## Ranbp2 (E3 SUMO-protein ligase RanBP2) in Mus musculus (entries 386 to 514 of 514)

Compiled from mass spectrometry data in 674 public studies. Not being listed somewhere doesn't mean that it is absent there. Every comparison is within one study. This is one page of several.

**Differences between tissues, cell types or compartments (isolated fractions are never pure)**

• Mus musculus | outer nuclear layer vs photoreceptor segments, in control mice | 4.7x higher (n=6)
• heart tissue of mice | right atrium vs right ventricle | 1.6x higher (n=3)
• Mus musculus T-cell blasts | TIS vs parental cell lysate | 5.5x lower (n=3)
• Mus musculus T-cell blasts | exosomes vs parental cell lysate | 5.2x lower (n=3)
• Mus musculus T-cell blasts | TIS vs parental cell lysate | 3.4x lower (n=3)
• Mus musculus T-cell blasts | exosomes vs parental cell lysate | 7.1x lower (n=3)
• Mus musculus | thymus vs spleen | 20x lower (n=3)

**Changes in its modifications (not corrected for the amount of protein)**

• S1091 phosphorylation (Q9ERU9): mouse Ba/F3 pro-B cells expressing JAK2 | JAK2 V617F vs wild-type JAK2, both untreated | quantified only in V617F untreated (n=4)
• S1098 phosphorylation (Q9ERU9): 3T3-L1 adipocytes differentiated in culture from fibroblasts | BCNU and auranofin (2 h) vs untreated, both stimulated with insulin | 2.7x lower (n=4)
• S1098 phosphorylation (Q9ERU9): mouse 3T3-L1 adipocytes differentiated in culture | insulin (100 nM, 10 min) vs no insulin, in dexamethasone-treated cells | quantified only in dex insulin (n=4)
• S1101 phosphorylation (Q9ERU9): 3T3-L1 adipocytes differentiated in culture from fibroblasts | insulin stimulation vs no insulin, both untreated | 2.8x higher (n=4)
• S1101 phosphorylation (Q9ERU9): mouse 3T3-L1 adipocytes differentiated in culture | antimycin A vs untreated, both unstimulated | 4.4x higher (n=4)
• S1101 phosphorylation (Q9ERU9): isolated pancreatic islets of mice | norepinephrine (30 min) vs untreated | 1.7x higher (n=3)
• S1154 phosphorylation (Q9ERU9): mouse Ba/F3 pro-B cells expressing JAK2 | EPO vs untreated, wild-type JAK2 | 2.3x lower (n=4)
• S1154 phosphorylation (Q9ERU9): mouse Ba/F3 pro-B cells expressing JAK2 | ruxolitinib and EPO vs EPO alone, wild-type JAK2 | 2.3x higher (n=4)
• S1154 phosphorylation (Q9ERU9): quiescent primary lung fibroblasts from mice, grown to confluence in culture | 450 mOsm/l medium vs 350 mOsm/l control, both at 37 °C | 1.6x higher (n=2)
• S128 phosphorylation (Q9ERU9): mouse embryonic stem cells grown in SILAC medium | cisplatin (5 µM, 4 h) vs untreated | 7.5x higher (n=6)
• S1476 phosphorylation (Q9ERU9): mouse embryonic stem cells grown in SILAC medium | etoposide (0.5 µM, 4 h) vs untreated | 1.6x lower (n=2)
• S1792 phosphorylation (Q9ERU9): quiescent primary lung fibroblasts from mice, grown to confluence in culture | 32 °C vs 37 °C, both in 350 mOsm/l medium | 1.7x lower (n=2)
• S1818 phosphorylation (Q9ERU9): mouse Ba/F3 pro-B cells expressing JAK2 | EPO vs untreated, wild-type JAK2 | 2.3x higher (n=4)
• S1818 phosphorylation (Q9ERU9): ULK1/ULK2 double knockout mouse embryonic fibroblasts | human ULK1 re-expression vs vector control, both starved in HBSS | 12x higher (n=5)
• S1830 phosphorylation (Q9ERU9): hippocampus of adult male C57BL/6N mice | pilocarpine-induced status epilepticus vs mock treatment, both 4 h after, diazepam given to both | 1.5x higher (n=4)
• S1830 and/or S1831 phosphorylation (Q9ERU9): mouse Ba/F3 pro-B cells expressing JAK2 | JAK2 V617F vs wild-type JAK2, both untreated | quantified only in WT untreated (n=4)
• S1830 and/or S1831 phosphorylation (Q9ERU9): mouse Ba/F3 pro-B cells expressing JAK2 | EPO vs untreated, wild-type JAK2 | quantified only in WT untreated (n=4)
• S1830 and/or S1831 phosphorylation (Q9ERU9): mouse Ba/F3 cells expressing FLT3-ITD with the insertion in the juxtamembrane domain | quizartinib (24 h) vs untreated | 2.2x lower (n=4)
• S1831 phosphorylation (Q9ERU9): mouse Ba/F3 pro-B cells expressing JAK2 V617F | Ybx1 shRNA knockdown vs non-targeting shRNA | quantified only in shNT control (n=4)
• S2074 phosphorylation (Q9ERU9): mouse embryonic stem cells (E14TG2a) differentiated towards epiblast-like cells | 72 h of epiblast-like cell induction vs untreated | 2.8x lower (n=4)
• S2076 phosphorylation (Q9ERU9): Erk1-knockout, Erk2-null mouse embryonic stem cells expressing analogue-sensitive Erk2 Q103A and inducible cRAF-ErT2 | 4OHT induction of cRAF-ErT2 (2 h) vs non-induced, both with DMSO | 1.6x lower (n=3)
• S2079 phosphorylation (Q9ERU9): mouse Ba/F3 pro-B cells expressing JAK2 | EPO vs untreated, wild-type JAK2 | 3x lower (n=4)
• S2079 phosphorylation (Q9ERU9): mouse Ba/F3 pro-B cells expressing JAK2 | ruxolitinib and EPO vs EPO alone, wild-type JAK2 | 1.7x higher (n=4)
• S2083 phosphorylation (Q9ERU9): 3T3-L1 adipocytes differentiated in culture from fibroblasts | insulin stimulation vs no insulin, both untreated | 1.6x higher (n=4)
• S2083 phosphorylation (Q9ERU9): mouse Ba/F3 cells expressing FLT3-ITD with the insertion in the juxtamembrane domain | quizartinib (24 h) vs untreated | 3.9x lower (n=4)
• S2087 phosphorylation (Q9ERU9): 3T3-L1 adipocytes differentiated in culture from fibroblasts | insulin stimulation vs no insulin, both untreated | 2.4x higher (n=4)
• S2088 phosphorylation (Q9ERU9): mouse Ba/F3 pro-B cells expressing JAK2 V617F | Ybx1 shRNA knockdown vs non-targeting shRNA | 5.4x higher (n=4)
• S2088 phosphorylation (Q9ERU9): mouse embryonic stem cells (E14TG2a) differentiated towards epiblast-like cells | 30 min of epiblast-like cell induction vs untreated | 18x higher (n=4)
• S2088 phosphorylation (Q9ERU9): Erk1-knockout, Erk2-null mouse embryonic stem cells expressing analogue-sensitive Erk2 Q103A and inducible cRAF-ErT2 | 4OHT induction of cRAF-ErT2 (2 h) vs non-induced, both with DMSO | 2.3x higher (n=3)
• S21 phosphorylation (Q9ERU9): mouse embryonic stem cells (E14TG2a) differentiated towards epiblast-like cells | 72 h of epiblast-like cell induction vs untreated | 2.5x lower (n=4)
• S21 phosphorylation (Q9ERU9): mouse embryonic stem cells grown in SILAC medium | etoposide (0.5 µM, 4 h) vs untreated | 4.2x lower (n=2)
• S2107 phosphorylation (Q9ERU9): mouse embryonic stem cells grown in SILAC medium | cisplatin (5 µM, 4 h) vs untreated | 1.5x lower (n=6)
• S2107 phosphorylation (Q9ERU9): mouse embryonic stem cells grown in SILAC medium | etoposide (0.5 µM, 4 h) vs untreated | 2.1x lower (n=2)
• S2113 phosphorylation (Q9ERU9): mouse 3T3-L1 adipocytes differentiated in culture | dexamethasone vs untreated, both unstimulated | 1.7x lower (n=4)
• S2113 phosphorylation (Q9ERU9): mouse Ba/F3 pro-B cells expressing JAK2 | EPO vs untreated, wild-type JAK2 | 1.7x higher (n=4)
• S2113 phosphorylation (Q9ERU9): mouse Ba/F3 cells expressing FLT3-ITD with the insertion in the juxtamembrane domain | quizartinib (24 h) vs untreated | 3.1x lower (n=4)
• S2113 phosphorylation (Q9ERU9): mouse Ba/F3 cells expressing FLT3-ITD with the insertion in the tyrosine kinase domain | quizartinib (24 h) vs untreated | 2.7x lower (n=4)
• S2113 phosphorylation (Q9ERU9): mouse embryonic stem cells (E14TG2a) differentiated towards epiblast-like cells | 72 h of epiblast-like cell induction vs untreated | 2.2x lower (n=4)
• S2113 phosphorylation (Q9ERU9): cultured hippocampal neurons from mouse embryos (DIV21) | high KCl (56 mM, 5 min) vs low KCl (5.6 mM, 5 min) | 1.5x lower (n=4)
• S2113 phosphorylation (Q9ERU9): hippocampus of adult male C57BL/6N mice | pilocarpine-induced status epilepticus vs mock treatment, both 4 h after, diazepam given to both | 1.3x lower (n=4)
• S2113 and/or S2117 phosphorylation (Q9ERU9): quiescent primary lung fibroblasts from mice, grown to confluence in culture | 450 mOsm/l medium vs 350 mOsm/l control, both at 37 °C | 2x lower (n=2)
• S2113 and/or S2117 phosphorylation (Q9ERU9): quiescent primary lung fibroblasts from mice, grown to confluence in culture | 32 °C vs 37 °C, both in 350 mOsm/l medium | 1.7x lower (n=2)
• S2117 phosphorylation (Q9ERU9): mouse Ba/F3 pro-B cells expressing JAK2 | JAK2 V617F vs wild-type JAK2, both untreated | 1.8x higher (n=4)
• S2117 phosphorylation (Q9ERU9): mouse Ba/F3 pro-B cells expressing JAK2 | EPO vs untreated, wild-type JAK2 | 2.9x higher (n=4)
• S2117 phosphorylation (Q9ERU9): mouse Ba/F3 pro-B cells expressing JAK2 | ruxolitinib and EPO vs EPO alone, wild-type JAK2 | 1.7x lower (n=4)
• S2117 phosphorylation (Q9ERU9): mouse Ba/F3 cells expressing FLT3-ITD with the insertion in the juxtamembrane domain | quizartinib (24 h) vs untreated | 3.1x lower (n=4)
• S2117 phosphorylation (Q9ERU9): mouse embryonic stem cells (E14TG2a) differentiated towards epiblast-like cells | 72 h of epiblast-like cell induction vs untreated | 2.3x lower (n=4)
• S2127 phosphorylation (Q9ERU9): mouse 3T3-L1 adipocytes differentiated in culture | insulin (100 nM, 10 min) vs no insulin, in antimycin A-treated cells | 4.4x lower (n=4)
• S2127 phosphorylation (Q9ERU9): mouse 3T3-L1 adipocytes differentiated in culture | chronic insulin vs untreated, both insulin-stimulated | 1.8x higher (n=4)
• S2127 phosphorylation (Q9ERU9): mouse 3T3-L1 adipocytes differentiated in culture | TNF vs untreated, both insulin-stimulated | 2x higher (n=4)
• S2127 phosphorylation (Q9ERU9): mouse 3T3-L1 adipocytes differentiated in culture | antimycin A vs untreated, both insulin-stimulated | 3.3x lower (n=4)
• S2291 phosphorylation (Q9ERU9): mouse embryonic stem cells (E14TG2a) differentiated towards epiblast-like cells | 6 h of epiblast-like cell induction vs untreated | quantified only in 6 h (n=4)
• S2291 phosphorylation (Q9ERU9): mouse embryonic stem cells (E14TG2a) differentiated towards epiblast-like cells | 72 h of epiblast-like cell induction vs untreated | quantified only in 72 h (n=4)
• S2294 phosphorylation (Q9ERU9): mouse embryonic stem cells (E14TG2a) differentiated towards epiblast-like cells | 6 h of epiblast-like cell induction vs untreated | quantified only in 6 h (n=4)
• S2294 phosphorylation (Q9ERU9): Erk1-knockout, Erk2-null mouse embryonic stem cells expressing analogue-sensitive Erk2 Q103A and inducible cRAF-ErT2 | 1-NM-PP1 vs DMSO pretreatment, both with 4OHT induction | 1.4x higher (n=3)
• S2299 phosphorylation (Q9ERU9): mouse Ba/F3 cells expressing FLT3-ITD with the insertion in the juxtamembrane domain | quizartinib (24 h) vs untreated | 2.9x lower (n=4)
• S2299 phosphorylation (Q9ERU9): mouse embryonic stem cells (E14TG2a) differentiated towards epiblast-like cells | 72 h of epiblast-like cell induction vs untreated | 2.8x higher (n=4)
• S2330 phosphorylation (Q9ERU9): mouse 3T3-L1 adipocytes differentiated in culture | insulin (100 nM, 10 min) vs no insulin, in control cells | 7.3x lower (n=6)
• S2330 phosphorylation (Q9ERU9): Erk1-knockout, Erk2-null mouse embryonic stem cells expressing analogue-sensitive Erk2 Q103A and inducible cRAF-ErT2 | 4OHT induction of cRAF-ErT2 (2 h) vs non-induced, both with DMSO | 3.3x lower (n=3)
• S2330 phosphorylation (Q9ERU9): Erk1-knockout, Erk2-null mouse embryonic stem cells expressing analogue-sensitive Erk2 Q103A and inducible cRAF-ErT2 | 1-NM-PP1 vs DMSO pretreatment, both with 4OHT induction | 2.2x higher (n=3)
• S2348 phosphorylation (Q9ERU9): mouse Ba/F3 cells expressing FLT3-ITD with the insertion in the juxtamembrane domain | quizartinib (24 h) vs untreated | 2.1x lower (n=4)
• S2348 phosphorylation (Q9ERU9): ULK1/ULK2 double knockout mouse embryonic fibroblasts | HBSS starvation (1 h) vs fed DMEM, in ULK1-re-expressing cells | 2.1x higher (n=5)
• S2348 phosphorylation (Q9ERU9): mouse NMuMG mammary epithelial cells stably expressing the indicated construct | Fgfr2 lacking exon 18 overexpression vs GFP | 1.6x lower (n=4)
• S2505 phosphorylation (Q9ERU9): left ventricle tissue of adult mice | enalapril and metoprolol vs saline, in sham-operated mice | 1.8x higher (n=6)
• S2576 phosphorylation (Q9ERU9): quiescent primary lung fibroblasts from mice, grown to confluence in culture | 450 mOsm/l medium vs 350 mOsm/l control, both at 37 °C | 1.4x higher (n=2)
• S2641 phosphorylation (Q9ERU9): mouse Ba/F3 pro-B cells expressing JAK2 | EPO vs untreated, wild-type JAK2 | 4.2x lower (n=4)
• S2641 phosphorylation (Q9ERU9): mouse Ba/F3 pro-B cells expressing JAK2 | ruxolitinib and EPO vs EPO alone, wild-type JAK2 | 2.6x higher (n=4)
• S2641 phosphorylation (Q9ERU9): mouse mammary tumour cells with a conditional p38a (Mapk14) allele, SILAC-labelled cultures, phosphopeptide-enriched | p38a deletion (4-hydroxytamoxifen) vs ethanol vehicle | 1.6x higher (n=7)
• S2729 phosphorylation (Q9ERU9): mouse Ba/F3 pro-B cells expressing JAK2 | JAK2 V617F vs wild-type JAK2, both untreated | 1.7x higher (n=4)
• S2729 phosphorylation (Q9ERU9): quiescent primary lung fibroblasts from mice, grown to confluence in culture | 450 mOsm/l medium vs 350 mOsm/l control, both at 37 °C | 1.4x higher (n=2)
• S3036 phosphorylation (Q9ERU9): ULK1/ULK2 double knockout mouse embryonic fibroblasts | HBSS starvation (1 h) vs fed DMEM, in ULK1-re-expressing cells | 1.7x higher (n=5)
• S3036 phosphorylation (Q9ERU9): quiescent primary lung fibroblasts from mice, grown to confluence in culture | 450 mOsm/l medium vs 350 mOsm/l control, both at 37 °C | 1.5x lower (n=2)
• S3036 phosphorylation (Q9ERU9): quiescent primary lung fibroblasts from mice, grown to confluence in culture | 32 °C vs 37 °C, both in 350 mOsm/l medium | 2.1x lower (n=2)
• S781 phosphorylation (Q9ERU9): cortex of 4-6 week-old mice | TrkC D240A;D242A knock-in vs wild type | 1.6x lower (n=4)
• S781 phosphorylation (Q9ERU9): hippocampus of adult male C57BL/6N mice | pilocarpine-induced status epilepticus vs mock treatment, both 4 h after, diazepam given to both | 1.5x lower (n=4)
• S788 phosphorylation (Q9ERU9): mouse Ba/F3 pro-B cells expressing JAK2 | ruxolitinib and EPO vs EPO alone, wild-type JAK2 | 1.8x lower (n=4)
• S788 phosphorylation (Q9ERU9): mouse embryonic stem cells (E14TG2a) differentiated towards epiblast-like cells | 72 h of epiblast-like cell induction vs untreated | 2x lower (n=4)
• S788 phosphorylation (Q9ERU9): hippocampus of adult male C57BL/6N mice | pilocarpine-induced status epilepticus vs mock treatment, both 4 h after, diazepam given to both | 1.4x lower (n=4)
• S788 phosphorylation (Q9ERU9): mouse NMuMG mammary epithelial cells stably expressing the indicated construct | Fgfr2 lacking exon 18 overexpression vs GFP | 1.6x lower (n=4)
• S792 phosphorylation (UID126547): mouse IB10 embryonic stem cells | 1 Gy X-rays vs unirradiated, 5 min after irradiation | 1.5x higher (n=6)
• S796 phosphorylation (Q9ERU9): ULK1/ULK2 double knockout mouse embryonic fibroblasts | HBSS starvation (1 h) vs fed DMEM, in ULK1-re-expressing cells | 1.7x higher (n=5)
• S947 phosphorylation (Q9ERU9): mouse Ba/F3 pro-B cells expressing JAK2 V617F | Ybx1 shRNA knockdown vs non-targeting shRNA | 1.6x higher (n=4)
• S947 phosphorylation (Q9ERU9): mouse embryonic stem cells (E14TG2a) differentiated towards epiblast-like cells | 72 h of epiblast-like cell induction vs untreated | 9x lower (n=4)
• S947 and/or S954 phosphorylation (Q9ERU9): mouse Ba/F3 pro-B cells expressing JAK2 | ruxolitinib and EPO vs EPO alone, wild-type JAK2 | quantified only in WT RUX+EPO (n=4)
• S954 phosphorylation (Q9ERU9): mouse Ba/F3 cells expressing FLT3-ITD with the insertion in the juxtamembrane domain | quizartinib (24 h) vs untreated | 4.2x lower (n=4)
• S954 phosphorylation (Q9ERU9): mouse embryonic stem cells (E14TG2a) differentiated towards epiblast-like cells | 72 h of epiblast-like cell induction vs untreated | 9.3x lower (n=4)
• S954 phosphorylation (Q9ERU9): cultured hippocampal neurons from mouse embryos (DIV21) | high KCl (56 mM, 5 min) vs low KCl (5.6 mM, 5 min) | 1.5x lower (n=4)
• S990 phosphorylation (Q9ERU9): mouse Ba/F3 pro-B cells expressing JAK2 | JAK2 V617F vs wild-type JAK2, both untreated | quantified only in WT untreated (n=4)
• T1526 phosphorylation (Q9ERU9): Erk1-knockout, Erk2-null mouse embryonic stem cells expressing analogue-sensitive Erk2 Q103A and inducible cRAF-ErT2 | 4OHT induction of cRAF-ErT2 (2 h) vs non-induced, both with DMSO | 3x higher (n=3)
• T1526 phosphorylation (Q9ERU9): Erk1-knockout, Erk2-null mouse embryonic stem cells expressing analogue-sensitive Erk2 Q103A and inducible cRAF-ErT2 | 1-NM-PP1 vs DMSO pretreatment, both with 4OHT induction | 2.4x lower (n=3)
• T1990 phosphorylation (Q9ERU9): mouse NIH3T3 cell clones stably expressing human Erk1 | day 3 vs day 1 after plating, wild-type Erk1 | 4.4x lower (n=3)
• T2287 phosphorylation (Q9ERU9): ULK1/ULK2 double knockout mouse embryonic fibroblasts | HBSS starvation (1 h) vs fed DMEM, in ULK1-re-expressing cells | 2.1x higher (n=5)
• T2295 phosphorylation (Q9ERU9): mouse embryonic stem cells (E14TG2a) differentiated towards epiblast-like cells | 72 h of epiblast-like cell induction vs untreated | 17x higher (n=4)
• T2295 phosphorylation (Q9ERU9): Erk1-knockout, Erk2-null mouse embryonic stem cells expressing analogue-sensitive Erk2 Q103A and inducible cRAF-ErT2 | 1-NM-PP1 vs DMSO pretreatment, both with 4OHT induction | 1.3x higher (n=3)
• T2329 phosphorylation (Q9ERU9): Erk1-knockout, Erk2-null mouse embryonic stem cells expressing analogue-sensitive Erk2 Q103A and inducible cRAF-ErT2 | 4OHT induction of cRAF-ErT2 (2 h) vs non-induced, both with DMSO | 2.9x lower (n=3)
• T2329 phosphorylation (Q9ERU9): Erk1-knockout, Erk2-null mouse embryonic stem cells expressing analogue-sensitive Erk2 Q103A and inducible cRAF-ErT2 | 1-NM-PP1 vs DMSO pretreatment, both with 4OHT induction | 2x higher (n=3)
• T2338 phosphorylation (Q9ERU9): mouse 3T3-L1 adipocytes differentiated in culture | insulin (100 nM, 10 min) vs no insulin, in dexamethasone-treated cells | 9.8x higher (n=4)
• T2341 phosphorylation (Q9ERU9): mouse 3T3-L1 adipocytes differentiated in culture | insulin (100 nM, 10 min) vs no insulin, in control cells | 12x higher (n=6)
• T2341 phosphorylation (Q9ERU9): hippocampus of adult male C57BL/6N mice | pilocarpine-induced status epilepticus vs mock treatment, both 4 h after, diazepam given to both | 2.4x higher (n=4)
• T2341 phosphorylation (Q9ERU9): quiescent primary lung fibroblasts from mice, grown to confluence in culture | 450 mOsm/l medium vs 350 mOsm/l control, both at 37 °C | 1.4x higher (n=2)
• T2341 phosphorylation (Q9ERU9): quiescent primary lung fibroblasts from mice, grown to confluence in culture | 32 °C vs 37 °C, both in 350 mOsm/l medium | 1.4x lower (n=2)
• T2342 phosphorylation (Q9ERU9): 3T3-L1 adipocytes differentiated in culture from fibroblasts | BCNU and auranofin (2 h) vs untreated, both stimulated with insulin | 1.6x higher (n=4)
• T2342 phosphorylation (Q9ERU9): mouse 3T3-L1 adipocytes differentiated in culture | insulin (100 nM, 10 min) vs no insulin, in dexamethasone-treated cells | quantified only in dex insulin (n=4)
• T2342 phosphorylation (Q9ERU9): mouse 3T3-L1 adipocytes differentiated in culture | insulin (100 nM, 10 min) vs no insulin, in TNF-treated cells | 6.4x higher (n=4)
• T2342 phosphorylation (Q9ERU9): mouse 3T3-L1 adipocytes differentiated in culture | insulin (100 nM, 10 min) vs no insulin, in MPQ-treated cells | 2.3x higher (n=4)
• T2342 phosphorylation (Q9ERU9): mouse 3T3-L1 adipocytes differentiated in culture | insulin (100 nM, 10 min) vs no insulin, in antimycin A-treated cells | 3.2x higher (n=4)
• T2342 phosphorylation (Q9ERU9): mouse 3T3-L1 adipocytes differentiated in culture | TNF vs untreated, both insulin-stimulated | 1.6x lower (n=4)
• T2342 phosphorylation (Q9ERU9): mouse Ba/F3 pro-B cells expressing JAK2 | JAK2 V617F vs wild-type JAK2, both untreated | quantified only in V617F untreated (n=4)
• T2342 phosphorylation (Q9ERU9): mouse Ba/F3 pro-B cells expressing JAK2 | EPO vs untreated, wild-type JAK2 | quantified only in WT EPO (n=4)
• T2342 phosphorylation (Q9ERU9): mouse Ba/F3 pro-B cells expressing JAK2 | ruxolitinib and EPO vs EPO alone, wild-type JAK2 | quantified only in WT EPO (n=4)
• T2342 phosphorylation (Q9ERU9): mouse Ba/F3 pro-B cells expressing JAK2 V617F | Ybx1 shRNA knockdown vs non-targeting shRNA | 1.6x lower (n=4)
• T2342 phosphorylation (Q9ERU9): mouse embryonic stem cells (E14TG2a) differentiated towards epiblast-like cells | 30 min of epiblast-like cell induction vs untreated | 11x higher (n=4)
• T2342 phosphorylation (Q9ERU9): mouse embryonic stem cells (E14TG2a) differentiated towards epiblast-like cells | 1 h of epiblast-like cell induction vs untreated | 9.5x higher (n=4)
• T2342 phosphorylation (Q9ERU9): mouse embryonic stem cells (E14TG2a) differentiated towards epiblast-like cells | 72 h of epiblast-like cell induction vs untreated | 2.7x higher (n=4)
• T2342 phosphorylation (Q9ERU9): Erk1-knockout, Erk2-null mouse embryonic stem cells expressing analogue-sensitive Erk2 Q103A and inducible cRAF-ErT2 | 4OHT induction of cRAF-ErT2 (2 h) vs non-induced, both with DMSO | 3x higher (n=3)
• T2342 phosphorylation (Q9ERU9): Erk1-knockout, Erk2-null mouse embryonic stem cells expressing analogue-sensitive Erk2 Q103A and inducible cRAF-ErT2 | 1-NM-PP1 vs DMSO pretreatment, both with 4OHT induction | 1.7x lower (n=3)
• T2450 phosphorylation (Q9ERU9): mouse embryonic stem cells (E14TG2a) differentiated towards epiblast-like cells | 72 h of epiblast-like cell induction vs untreated | 2.9x lower (n=4)
• T2450 phosphorylation (Q9ERU9): mouse NIH3T3 cell clones stably expressing human Erk1 | day 3 vs day 1 after plating, Erk1 R84H | 3.4x lower (n=3)
• T2646 phosphorylation (Q9ERU9): mouse mammary tumour cells with a conditional p38a (Mapk14) allele, SILAC-labelled cultures, phosphopeptide-enriched | p38a deletion (4-hydroxytamoxifen) vs ethanol vehicle | 1.7x higher (n=7)
• T779 phosphorylation (Q9ERU9): hippocampus of adult male C57BL/6N mice | pilocarpine-induced status epilepticus vs mock treatment, both 4 h after, diazepam given to both | 1.6x lower (n=4)
• T896 phosphorylation (Q9ERU9): mouse Ba/F3 pro-B cells expressing JAK2 | EPO vs untreated, wild-type JAK2 | 1.7x lower (n=4)
• T896 phosphorylation (Q9ERU9): mouse embryonic stem cells (E14TG2a) differentiated towards epiblast-like cells | 72 h of epiblast-like cell induction vs untreated | 5.7x lower (n=4)